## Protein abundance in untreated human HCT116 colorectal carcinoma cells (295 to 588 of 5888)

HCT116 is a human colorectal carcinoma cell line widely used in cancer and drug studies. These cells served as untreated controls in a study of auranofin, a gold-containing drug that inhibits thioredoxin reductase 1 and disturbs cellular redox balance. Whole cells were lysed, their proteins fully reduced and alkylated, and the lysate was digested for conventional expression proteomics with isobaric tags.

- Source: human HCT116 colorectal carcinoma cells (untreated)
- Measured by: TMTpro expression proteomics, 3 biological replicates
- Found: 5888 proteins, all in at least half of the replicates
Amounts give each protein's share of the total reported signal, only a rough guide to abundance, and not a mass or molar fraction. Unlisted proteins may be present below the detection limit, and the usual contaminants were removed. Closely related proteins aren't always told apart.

| rank | gene | protein name | share (%) |
| --- | --- | --- | --- |
| 295 | PHGDH | D-3-phosphoglycerate dehydrogenase | 0.073 |
| 296 | CAST | Calpastatin | 0.073 |
| 297 | MCM5 | DNA replication licensing factor MCM5 | 0.072 |
| 298 | HARS1 | Histidine--tRNA ligase, cytoplasmic | 0.072 |
| 299 | PSME3 | Proteasome activator complex subunit 3 | 0.072 |
| 300 | EIF4G1 | Eukaryotic translation initiation factor 4 gamma 1 | 0.072 |
| 301 | ZC3H15 | Zinc finger CCCH domain-containing protein 15 | 0.071 |
| 302 | SNRPD2 | Small nuclear ribonucleoprotein Sm D2 | 0.071 |
| 303 | SKP1 | S-phase kinase-associated protein 1 | 0.071 |
| 304 | PSMD11 | 26S proteasome non-ATPase regulatory subunit 11 | 0.07 |
| 305 | GMPS | GMP synthase [glutamine-hydrolyzing] | 0.07 |
| 306 | PSMC1 | 26S proteasome regulatory subunit 4 | 0.07 |
| 307 | CACYBP | Calcyclin-binding protein | 0.07 |
| 308 | DHX9 | ATP-dependent RNA helicase A | 0.07 |
| 309 | PAFAH1B1 | Platelet-activating factor acetylhydrolase IB subunit beta | 0.07 |
| 310 | EPB41L2 | Band 4.1-like protein 2 | 0.07 |
| 311 | ADSS2 | Adenylosuccinate synthetase isozyme 2 | 0.069 |
| 312 | ANP32A | Acidic leucine-rich nuclear phosphoprotein 32 family member A | 0.069 |
| 313 | HNRNPA2B1 | Heterogeneous nuclear ribonucleoproteins A2/B1 | 0.069 |
| 314 | ELAC2 | Zinc phosphodiesterase ELAC protein 2 | 0.069 |
| 315 | RPS10 | Small ribosomal subunit protein eS10 | 0.069 |
| 316 | SMC1A | Structural maintenance of chromosomes protein 1A | 0.069 |
| 317 | RPL7 | Large ribosomal subunit protein uL30 | 0.069 |
| 318 | ACTR1A | Alpha-centractin | 0.069 |
| 319 | TPM4 | Tropomyosin alpha-4 chain | 0.069 |
| 320 | SEPTIN7 | Septin-7 | 0.069 |
| 321 | TAF15 | TATA-binding protein-associated factor 2N | 0.069 |
| 322 | ACTG2 | Actin, gamma-enteric smooth muscle | 0.068 |
| 323 | NUDT5 | ADP-sugar pyrophosphatase | 0.068 |
| 324 | ALDH9A1 | 4-trimethylaminobutyraldehyde dehydrogenase | 0.068 |
| 325 | PPIB | Peptidyl-prolyl cis-trans isomerase B | 0.068 |
| 326 | ANXA6 | Annexin A6 | 0.068 |
| 327 | EIF3L | Eukaryotic translation initiation factor 3 subunit L | 0.068 |
| 328 | ABHD10 | Palmitoyl-protein thioesterase ABHD10, mitochondrial | 0.068 |
| 329 | PDIA6 | Protein disulfide-isomerase A6 | 0.068 |
| 330 | MCM2 | DNA replication licensing factor MCM2 | 0.068 |
| 331 | RPS19 | Small ribosomal subunit protein eS19 | 0.068 |
| 332 | H2AX | Histone H2AX | 0.067 |
| 333 | LMNB1 | Lamin-B1 | 0.067 |
| 334 | SOD1 | Superoxide dismutase [Cu-Zn] | 0.067 |
| 335 | CLTA | Clathrin light chain A | 0.067 |
| 336 | H4C1 | Histone H4 | 0.067 |
| 337 | RPL14 | Large ribosomal subunit protein eL14 | 0.066 |
| 338 | RBBP4 | Histone-binding protein RBBP4 | 0.066 |
| 339 | CUL3 | Cullin-3 | 0.066 |
| 340 | PSMA4 | Proteasome subunit alpha type-4 | 0.066 |
| 341 | PRKCSH | Glucosidase 2 subunit beta | 0.066 |
| 342 | ARPC1B | Actin-related protein 2/3 complex subunit 1B | 0.066 |
| 343 | RPS12 | Small ribosomal subunit protein eS12 | 0.066 |
| 344 | HNRNPA1 | Heterogeneous nuclear ribonucleoprotein A1 | 0.066 |
| 345 | EEF1A2 | Elongation factor 1-alpha 2 | 0.065 |
| 346 | PYGB | Glycogen phosphorylase, brain form | 0.065 |
| 347 | MCM4 | DNA replication licensing factor MCM4 | 0.065 |
| 348 | EIF4A3 | Eukaryotic initiation factor 4A-III | 0.065 |
| 349 | KPNB1 | Importin subunit beta-1 | 0.065 |
| 350 | CYRIB | CYFIP-related Rac1 interactor B | 0.065 |
| 351 | API5 | Apoptosis inhibitor 5 | 0.065 |
| 352 | METAP2 | Methionine aminopeptidase 2 | 0.064 |
| 353 | VPS35 | Vacuolar protein sorting-associated protein 35 | 0.064 |
| 354 | PSMC4 | 26S proteasome regulatory subunit 6B | 0.064 |
| 355 | COPS4 | COP9 signalosome complex subunit 4 | 0.064 |
| 356 | RAD23B | UV excision repair protein RAD23 homolog B | 0.064 |
| 357 | EEF1B2 | Elongation factor 1-beta | 0.064 |
| 358 | CSNK2A1 | Casein kinase II subunit alpha | 0.064 |
| 359 | RPL6 | Large ribosomal subunit protein eL6 | 0.063 |
| 360 | TPP2 | Tripeptidyl-peptidase 2 | 0.063 |
| 361 | RPS7 | Small ribosomal subunit protein eS7 | 0.063 |
| 362 | XRCC6 | X-ray repair cross-complementing protein 6 | 0.063 |
| 363 | PSMD3 | 26S proteasome non-ATPase regulatory subunit 3 | 0.063 |
| 364 | RPS9 | Small ribosomal subunit protein uS4 | 0.063 |
| 365 | SF1 | Splicing factor 1 | 0.063 |
| 366 | SUGT1 | Protein SGT1 homolog | 0.062 |
| 367 | NAP1L4 | Nucleosome assembly protein 1-like 4 | 0.062 |
| 368 | BLMH | Bleomycin hydrolase | 0.062 |
| 369 | COPG1 | Coatomer subunit gamma-1 | 0.062 |
| 370 | ETF1 | Eukaryotic peptide chain release factor subunit 1 | 0.062 |
| 371 | PFDN2 | Prefoldin subunit 2 | 0.062 |
| 372 | ERP29 | Endoplasmic reticulum resident protein 29 | 0.062 |
| 373 | PRPF8 | Pre-mRNA-processing-splicing factor 8 | 0.062 |
| 374 | ETFB | Electron transfer flavoprotein subunit beta | 0.062 |
| 375 | VBP1 | Prefoldin subunit 3 | 0.061 |
| 376 | RPL8 | Large ribosomal subunit protein uL2 | 0.061 |
| 377 | SF3B2 | Splicing factor 3B subunit 2 | 0.061 |
| 378 | NACA | Nascent polypeptide-associated complex subunit alpha, muscle-specific form | 0.061 |
| 379 | SARNP | SAP domain-containing ribonucleoprotein | 0.061 |
| 380 | EIF5 | Eukaryotic translation initiation factor 5 | 0.061 |
| 381 | DBN1 | Drebrin | 0.061 |
| 382 | ACTG1 | Actin, cytoplasmic 2 | 0.061 |
| 383 | UBA2 | SUMO-activating enzyme subunit 2 | 0.061 |
| 384 | CALD1 | Caldesmon | 0.061 |
| 385 | PSMA2 | Proteasome subunit alpha type-2 | 0.061 |
| 386 | CD2AP | CD2-associated protein | 0.061 |
| 387 | BZW1 | eIF5-mimic protein 2 | 0.06 |
| 388 | EIF4H | Eukaryotic translation initiation factor 4H | 0.06 |
| 389 | SERPINB9 | Serpin B9 | 0.06 |
| 390 | SRSF2 | Serine/arginine-rich splicing factor 2 | 0.06 |
| 391 | PRDX3 | Thioredoxin-dependent peroxide reductase, mitochondrial | 0.06 |
| 392 | ARCN1 | Coatomer subunit delta | 0.06 |
| 393 | POLR2A | DNA-directed RNA polymerase II subunit RPB1 | 0.06 |
| 394 | OGA | Protein O-GlcNAcase | 0.06 |
| 395 | RPL29 | Large ribosomal subunit protein eL29 | 0.06 |
| 396 | UBE2V2 | Ubiquitin-conjugating enzyme E2 variant 2 | 0.059 |
| 397 | CALU | Calumenin | 0.059 |
| 398 | GRB2 | Growth factor receptor-bound protein 2 | 0.059 |
| 399 | RTCB | RNA-splicing ligase RtcB homolog | 0.059 |
| 400 | GLOD4 | Glyoxalase domain-containing protein 4 | 0.059 |
| 401 | PSMB7 | Proteasome subunit beta type-7 | 0.059 |
| 402 | SNRPA1 | U2 small nuclear ribonucleoprotein A' | 0.059 |
| 403 | RNH1 | Ribonuclease inhibitor | 0.059 |
| 404 | SEPTIN11 | Septin-11 | 0.059 |
| 405 | EIF2S3 | Eukaryotic translation initiation factor 2 subunit 3 | 0.059 |
| 406 | PTGES3 | Prostaglandin E synthase 3 | 0.058 |
| 407 | NQO1 | NAD(P)H dehydrogenase [quinone] 1 | 0.058 |
| 408 | TRMT1 | tRNA (guanine(26)-N(2))-dimethyltransferase | 0.058 |
| 409 | ZYX | Zyxin | 0.058 |
| 410 | EIF2S2 | Eukaryotic translation initiation factor 2 subunit 2 | 0.058 |
| 411 | LAP3 | Cytosol aminopeptidase | 0.058 |
| 412 | ANP32B | Acidic leucine-rich nuclear phosphoprotein 32 family member B | 0.058 |
| 413 | RPL9 | Large ribosomal subunit protein uL6 | 0.058 |
| 414 | PEBP1 | Phosphatidylethanolamine-binding protein 1 | 0.058 |
| 415 | PITPNB | Phosphatidylinositol transfer protein beta isoform | 0.058 |
| 416 | PSMD6 | 26S proteasome non-ATPase regulatory subunit 6 | 0.058 |
| 417 | PPP2CA | Serine/threonine-protein phosphatase 2A catalytic subunit alpha isoform | 0.057 |
| 418 | KLC1 | Kinesin light chain 1 | 0.057 |
| 419 | RPS11 | Small ribosomal subunit protein uS17 | 0.057 |
| 420 | RPL17 | Large ribosomal subunit protein uL22 | 0.057 |
| 421 | RPS5 | Small ribosomal subunit protein uS7 | 0.057 |
| 422 | CPNE3 | Copine-3 | 0.057 |
| 423 | PAPSS1 | Bifunctional 3'-phosphoadenosine 5'-phosphosulfate synthase 1 | 0.057 |
| 424 | THRAP3 | Thyroid hormone receptor-associated protein 3 | 0.057 |
| 425 | ARPC2 | Actin-related protein 2/3 complex subunit 2 | 0.057 |
| 426 | DLST | Dihydrolipoyllysine-residue succinyltransferase component of 2-oxoglutarate dehydrogenase complex, mitochondrial | 0.057 |
| 427 | IDE | Insulin-degrading enzyme | 0.057 |
| 428 | MARCKS | Myristoylated alanine-rich C-kinase substrate | 0.056 |
| 429 | CTPS1 | CTP synthase 1 | 0.056 |
| 430 | TPD52L2 | Tumor protein D54 | 0.056 |
| 431 | RPL13A | Large ribosomal subunit protein uL13 | 0.056 |
| 432 | GSTO1 | Glutathione S-transferase omega-1 | 0.056 |
| 433 | RPS18 | Small ribosomal subunit protein uS13 | 0.056 |
| 434 | NPLOC4 | Nuclear protein localization protein 4 homolog | 0.056 |
| 435 | TBCA | Tubulin-specific chaperone A | 0.056 |
| 436 | PSMD13 | 26S proteasome non-ATPase regulatory subunit 13 | 0.056 |
| 437 | G3BP1 | Ras GTPase-activating protein-binding protein 1 | 0.056 |
| 438 | YBX1 | Y-box-binding protein 1 | 0.055 |
| 439 | RPL19 | Large ribosomal subunit protein eL19 | 0.055 |
| 440 | SUB1 | Activated RNA polymerase II transcriptional coactivator p15 | 0.055 |
| 441 | DSTN | Destrin | 0.055 |
| 442 | AHSA1 | Activator of 90 kDa heat shock protein ATPase homolog 1 | 0.055 |
| 443 | ACADVL | Very long-chain specific acyl-CoA dehydrogenase, mitochondrial | 0.055 |
| 444 | TACC3 | Transforming acidic coiled-coil-containing protein 3 | 0.055 |
| 445 | ETFA | Electron transfer flavoprotein subunit alpha, mitochondrial | 0.054 |
| 446 | IARS2 | Isoleucine--tRNA ligase, mitochondrial | 0.054 |
| 447 | UPF1 | Regulator of nonsense transcripts 1 | 0.054 |
| 448 | CCDC6 | Coiled-coil domain-containing protein 6 | 0.054 |
| 449 | GTF2F1 | General transcription factor IIF subunit 1 | 0.054 |
| 450 | PTPN11 | Tyrosine-protein phosphatase non-receptor type 11 | 0.054 |
| 451 | PPP3CA | Protein phosphatase 3 catalytic subunit alpha | 0.054 |
| 452 | CS | Citrate synthase, mitochondrial | 0.054 |
| 453 | BAG3 | BAG family molecular chaperone regulator 3 | 0.054 |
| 454 | RPL26 | Large ribosomal subunit protein uL24 | 0.054 |
| 455 | SHTN1 | Shootin-1 | 0.054 |
| 456 | RPL13 | Large ribosomal subunit protein eL13 | 0.054 |
| 457 | UBE2N | Ubiquitin-conjugating enzyme E2 N | 0.054 |
| 458 | SEPTIN2 | Septin-2 | 0.054 |
| 459 | IPO7 | Importin-7 | 0.054 |
| 460 | CRABP2 | Cellular retinoic acid-binding protein 2 | 0.054 |
| 461 | PSMB5 | Proteasome subunit beta type-5 | 0.053 |
| 462 | RPL7A | Large ribosomal subunit protein eL8 | 0.053 |
| 463 | PSMC6 | 26S proteasome regulatory subunit 10B | 0.053 |
| 464 | KARS1 | Lysine--tRNA ligase | 0.053 |
| 465 | RPL34 | Large ribosomal subunit protein eL34 | 0.053 |
| 466 | RAB1A | Ras-related protein Rab-1A | 0.053 |
| 467 | GDI1 | Rab GDP dissociation inhibitor alpha | 0.053 |
| 468 | EPRS1 | Bifunctional glutamate/proline--tRNA ligase | 0.053 |
| 469 | CAPNS1 | Calpain small subunit 1 | 0.053 |
| 470 | ALDH18A1 | Delta-1-pyrroline-5-carboxylate synthase | 0.053 |
| 471 | PPP6R3 | Serine/threonine-protein phosphatase 6 regulatory subunit 3 | 0.053 |
| 472 | HNRNPM | Heterogeneous nuclear ribonucleoprotein M | 0.053 |
| 473 | CDV3 | Protein CDV3 homolog | 0.053 |
| 474 | MYO6 | Unconventional myosin-VI | 0.052 |
| 475 | PAK2 | Serine/threonine-protein kinase PAK 2 | 0.052 |
| 476 | SGTA | Small glutamine-rich tetratricopeptide repeat-containing protein alpha | 0.052 |
| 477 | ILF2 | Interleukin enhancer-binding factor 2 | 0.052 |
| 478 | RPL10 | Large ribosomal subunit protein uL16 | 0.052 |
| 479 | TES | Testin | 0.052 |
| 480 | GFPT1 | Glutamine--fructose-6-phosphate aminotransferase [isomerizing] 1 | 0.052 |
| 481 | ACIN1 | Apoptotic chromatin condensation inducer in the nucleus | 0.052 |
| 482 | CNBP | CCHC-type zinc finger nucleic acid binding protein | 0.052 |
| 483 | RANBP1 | Ran-specific GTPase-activating protein | 0.052 |
| 484 | ATP6V1A | V-type proton ATPase catalytic subunit A | 0.052 |
| 485 | PSME2 | Proteasome activator complex subunit 2 | 0.052 |
| 486 | PPP2R2A | Serine/threonine-protein phosphatase 2A 55 kDa regulatory subunit B alpha isoform | 0.052 |
| 487 | PRPS2 | Ribose-phosphate pyrophosphokinase 2 | 0.051 |
| 488 | DSP | Desmoplakin | 0.051 |
| 489 | SAE1 | SUMO-activating enzyme subunit 1 | 0.051 |
| 490 | ERO1A | ERO1-like protein alpha | 0.051 |
| 491 | CAPZA1 | F-actin-capping protein subunit alpha-1 | 0.051 |
| 492 | RPL32 | Large ribosomal subunit protein eL32 | 0.051 |
| 493 | PRDX2 | Peroxiredoxin-2 | 0.051 |
| 494 | EIF3B | Eukaryotic translation initiation factor 3 subunit B | 0.051 |
| 495 | NUP50 | Nuclear pore complex protein Nup50 | 0.051 |
| 496 | BUB3 | Mitotic checkpoint protein BUB3 | 0.051 |
| 497 | THUMPD1 | THUMP domain-containing protein 1 | 0.051 |
| 498 | ESD | S-formylglutathione hydrolase | 0.051 |
| 499 | HEXIM1 | Protein HEXIM1 | 0.05 |
| 500 | EIF3C | Eukaryotic translation initiation factor 3 subunit C | 0.05 |
| 501 | PSME1 | Proteasome activator complex subunit 1 | 0.05 |
| 502 | TWF1 | Twinfilin-1 | 0.05 |
| 503 | UBE2K | Ubiquitin-conjugating enzyme E2 K | 0.05 |
| 504 | PSMD4 | 26S proteasome non-ATPase regulatory subunit 4 | 0.05 |
| 505 | RPA1 | Replication protein A 70 kDa DNA-binding subunit | 0.05 |
| 506 | SMC3 | Structural maintenance of chromosomes protein 3 | 0.05 |
| 507 | CAD | Multifunctional protein CAD | 0.05 |
| 508 | BCLAF1 | Bcl-2-associated transcription factor 1 | 0.05 |
| 509 | GMPR2 | GMP reductase 2 | 0.05 |
| 510 | PFKL | ATP-dependent 6-phosphofructokinase, liver type | 0.05 |
| 511 | JUP | Junction plakoglobin | 0.049 |
| 512 | EFHD2 | EF-hand domain-containing protein D2 | 0.049 |
| 513 | MYL12B | Myosin regulatory light chain 12B | 0.049 |
| 514 | RRP9 | U3 small nucleolar RNA-interacting protein 2 | 0.049 |
| 515 | SHMT1 | Serine hydroxymethyltransferase, cytosolic | 0.049 |
| 516 | DNAJA1 | DnaJ homolog subfamily A member 1 | 0.049 |
| 517 | TFG | Protein TFG | 0.049 |
| 518 | PPP1CA | Serine/threonine-protein phosphatase PP1-alpha catalytic subunit | 0.049 |
| 519 | GSTP1 | Glutathione S-transferase P | 0.049 |
| 520 | COPB1 | Coatomer subunit beta | 0.049 |
| 521 | RPLP2 | Large ribosomal subunit protein P2 | 0.048 |
| 522 | PPP5C | Serine/threonine-protein phosphatase 5 | 0.048 |
| 523 | GPHN | Gephyrin | 0.048 |
| 524 | HPRT1 | Hypoxanthine-guanine phosphoribosyltransferase | 0.048 |
| 525 | TCEA1 | Transcription elongation factor A protein 1 | 0.048 |
| 526 | RPS8 | Small ribosomal subunit protein eS8 | 0.048 |
| 527 | CUL4B | Cullin-4B | 0.048 |
| 528 | GCLC | Glutamate--cysteine ligase catalytic subunit | 0.048 |
| 529 | PXN | Paxillin | 0.048 |
| 530 | USP14 | Ubiquitin carboxyl-terminal hydrolase 14 | 0.048 |
| 531 | SNRNP70 | U1 small nuclear ribonucleoprotein 70 kDa | 0.048 |
| 532 | DNAJA2 | DnaJ homolog subfamily A member 2 | 0.048 |
| 533 | XPNPEP1 | Xaa-Pro aminopeptidase 1 | 0.047 |
| 534 | SRRM2 | Serine/arginine repetitive matrix protein 2 | 0.047 |
| 535 | IL18 | Interleukin-18 | 0.047 |
| 536 | SRSF3 | Serine/arginine-rich splicing factor 3 | 0.047 |
| 537 | DPYSL2 | Dihydropyrimidinase-related protein 2 | 0.047 |
| 538 | SERPINH1 | Serpin H1 | 0.047 |
| 539 | XRCC4 | DNA repair protein XRCC4 | 0.047 |
| 540 | PHPT1 | 14 kDa phosphohistidine phosphatase | 0.047 |
| 541 | RPL30 | Large ribosomal subunit protein eL30 | 0.047 |
| 542 | MAPRE1 | Microtubule-associated protein RP/EB family member 1 | 0.047 |
| 543 | NT5DC1 | 5'-nucleotidase domain-containing protein 1 | 0.047 |
| 544 | MAPK1 | Mitogen-activated protein kinase 1 | 0.047 |
| 545 | RPS14 | Small ribosomal subunit protein uS11 | 0.047 |
| 546 | GNPDA1 | Glucosamine-6-phosphate deaminase 1 | 0.047 |
| 547 | EIF3G | Eukaryotic translation initiation factor 3 subunit G | 0.047 |
| 548 | HMOX1 | Heme oxygenase 1 | 0.047 |
| 549 | NUP153 | Nuclear pore complex protein Nup153 | 0.047 |
| 550 | DDX5 | Probable ATP-dependent RNA helicase DDX5 | 0.046 |
| 551 | NUDCD1 | NudC domain-containing protein 1 | 0.046 |
| 552 | RPIA | Ribose-5-phosphate isomerase | 0.046 |
| 553 | CBX3 | Chromobox protein homolog 3 | 0.046 |
| 554 | HK1 | Hexokinase-1 | 0.046 |
| 555 | MAT2B | Methionine adenosyltransferase 2 subunit beta | 0.046 |
| 556 | MT1E | Metallothionein-1E | 0.046 |
| 557 | YARS1 | Tyrosine--tRNA ligase, cytoplasmic | 0.046 |
| 558 | RPL18A | Large ribosomal subunit protein eL20 | 0.046 |
| 559 | IMPA1 | Inositol monophosphatase 1 | 0.045 |
| 560 | SF3A1 | Splicing factor 3A subunit 1 | 0.045 |
| 561 | PDAP1 | 28 kDa heat- and acid-stable phosphoprotein | 0.045 |
| 562 | C1QBP | Complement component 1 Q subcomponent-binding protein, mitochondrial | 0.045 |
| 563 | SNRPA | U1 small nuclear ribonucleoprotein A | 0.045 |
| 564 | TK1 | Thymidine kinase, cytosolic | 0.045 |
| 565 | USO1 | General vesicular transport factor p115 | 0.045 |
| 566 | COPS2 | COP9 signalosome complex subunit 2 | 0.045 |
| 567 | CCDC124 | Coiled-coil domain-containing protein 124 | 0.045 |
| 568 | XRCC5 | X-ray repair cross-complementing protein 5 | 0.045 |
| 569 | MT2A | Metallothionein-2 | 0.045 |
| 570 | ADK | Adenosine kinase | 0.045 |
| 571 | RPL11 | Large ribosomal subunit protein uL5 | 0.045 |
| 572 | GPS1 | COP9 signalosome complex subunit 1 | 0.044 |
| 573 | DKC1 | H/ACA ribonucleoprotein complex subunit DKC1 | 0.044 |
| 574 | ARPC4 | Actin-related protein 2/3 complex subunit 4 | 0.044 |
| 575 | AKR1A1 | Aldo-keto reductase family 1 member A1 | 0.044 |
| 576 | CTBP2 | C-terminal-binding protein 2 | 0.044 |
| 577 | NAA10 | N-alpha-acetyltransferase 10 | 0.044 |
| 578 | ENO2 | Gamma-enolase | 0.044 |
| 579 | PPP1R12A | Protein phosphatase 1 regulatory subunit 12A | 0.044 |
| 580 | XPO1 | Exportin-1 | 0.044 |
| 581 | LAD1 | Ladinin-1 | 0.044 |
| 582 | TNKS1BP1 | 182 kDa tankyrase-1-binding protein | 0.044 |
| 583 | NAP1L1 | Nucleosome assembly protein 1-like 1 | 0.044 |
| 584 | PPME1 | Protein phosphatase methylesterase 1 | 0.044 |
| 585 | APRT | Adenine phosphoribosyltransferase | 0.043 |
| 586 | GDA | Guanine deaminase | 0.043 |
| 587 | PUF60 | Poly(U)-binding-splicing factor PUF60 | 0.043 |
| 588 | PSMD8 | 26S proteasome non-ATPase regulatory subunit 8 | 0.043 |